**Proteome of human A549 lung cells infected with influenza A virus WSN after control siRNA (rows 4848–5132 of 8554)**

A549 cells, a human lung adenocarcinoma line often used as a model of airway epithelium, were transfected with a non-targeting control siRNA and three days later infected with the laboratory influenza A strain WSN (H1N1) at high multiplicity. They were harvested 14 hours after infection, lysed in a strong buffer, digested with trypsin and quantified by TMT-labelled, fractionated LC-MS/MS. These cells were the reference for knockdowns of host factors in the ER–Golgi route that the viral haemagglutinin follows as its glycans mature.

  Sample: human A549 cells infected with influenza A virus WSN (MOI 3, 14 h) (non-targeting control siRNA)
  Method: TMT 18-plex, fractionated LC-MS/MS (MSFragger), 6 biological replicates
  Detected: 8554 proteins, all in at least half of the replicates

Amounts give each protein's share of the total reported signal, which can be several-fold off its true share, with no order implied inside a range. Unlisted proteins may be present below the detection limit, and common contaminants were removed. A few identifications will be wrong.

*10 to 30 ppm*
AAR2; ABCA3; ABHD14B; ABRAXAS1; ACTR5; ADAM15; AKT1; ALDH8A1; ALKBH6; APOBEC3B; APOO; APPL2; ARB2A; ARFGEF3; AS3MT; ATF1; ATP5MF; ATRIP; B3GLCT; B4GALT7; BACC1.
BCAR1; BDH2; BRWD1; C15orf40; C2CD2; CASP6; CBR3; CCDC186; CELSR1; CEP112; CEP170B; CHAC2; CHAF1B; CHEK2; CHMP4A; CHMP4C; CHMP7; CIAO3; CNPY3; CNTNAP3; COPS8.
CORO2A; CRKL; DAB2; DAPK3; DCAF11; DCAF6; DCP2; DCTN5; DCUN1D3; DCUN1D5; DERL2; DERPC; DIPK2A; DIS3L; DNAAF10; DNAAF2; DNAJC21; DNAJC25; DYNLRB1; ECSIT; EEPD1.
EIF4E2; ELMO1; ELOC; ENSA; EPM2AIP1; ERI3; ESS2; EXT2; FAM185A; FAM76B; FANCB; FBLIM1; FBXO21; FBXO28; FERMT1; FKBP14; FNBP1; FNTA; FRK; FRMD3; G6PC3.
GABARAPL2; GALK2; GATC; GCFC2; GDAP2; GFPT2; GINS1; GK; GMEB1; GNG10; GOSR2; GRK6; GTPBP3; GUF1; GYG1; HAUS4; HAUS7; HAUS8; HELB; HK2; HLA-H.
HPS3; HYCC1; IFT172; IGFBP4; IRS1; ISOC2; JAM3; KANSL1; KHDC4; KIF18B; KNSTRN; L3MBTL2; LIN9; LRP6; LRRC57; LRRC8C; LSM7; LSM8; LZTFL1; MAP3K2; MARVELD2.
MAZ; MED20; MED22; MED6; MED8; MGAT4B; MOCS3; MPC1; MRGBP; MRPL42; MRTFA; MTERF1; MTMR1; MXRA7; MYD88; NBEAL2; NCOA2; NDUFB11; NEDD1; NEIL2; NHEJ1.
NIPA2; NISCH; NOL4L; NOPCHAP1; NRG1; NUBP2; NUDT16L1; NXT2; OGFOD1; OTULIN; OTULINL; PAAF1; PAFAH1B2; PAXIP1; PDCD4; PDCL3; PDXP; PEX3; PHF8; PHLDA1; PIAS1.
PIGX; PIK3C2B; PLCG2; PMF1; POLR1D; POLR2H; POLR2J; PPP1R37; PPP2CA; PPP3R1; PRIM1; PRKACB; PSEN1; PSMB8; PTBP2; PTDSS2; PTPRK; PUS7L; PWWP2A; PXMP2; Q6ZSR9 (Uncharacterized protein FLJ45252).
QTRT2; RAB29; RABEP2; RAPH1; RBAK; RELL1; RIOK1; RNPC3; RNPS1; RPL26L1; RSPRY1; RWDD4; RXRA; SCAPER; SCLY; SEL1L3; SEMA4B; SEPHS2; SERINC3; SERPINE2; SFT2D2.
SFT2D3; SHARPIN; SHPK; SIAE; SIGMAR1; SIRT6; SLC12A9; SLC22A3; SLC25A4; SLC37A4; SLC9A6; SLFN11; SMAD2; SNX15; SNX17; SNX7; SORT1; SSX2IP; ST7; STAM; STK26.
STRN4; SURF2; SUSD2; TAF3; TAF7; TATDN3; TAX1BP1; TBC1D17; TBC1D20; TFPT; THG1L; THSD7A; TIMM10B; TIPRL; TLK1; TMEM14C; TOP3A; TOR1B; TP53BP2; TPPP3; TRABD.
TRAPPC2L; TRAPPC6B; TRIM59; TRMT61B; TRPM4; TSC1; TSC22D2; TSPAN6; TSPO; TSR3; TTC14; TTC4; UBE2G1; URGCP; USP22; VPS28; VTI1A; WASHC3; WDR83; WWP1; XXYLT1.
XYLB; YIPF4; ZBED1; ZFP37; ZFP62; ZFYVE26; ZGPAT; ZNF644; ZNFX1; ZNRD2; ZPR1; ZRSR2.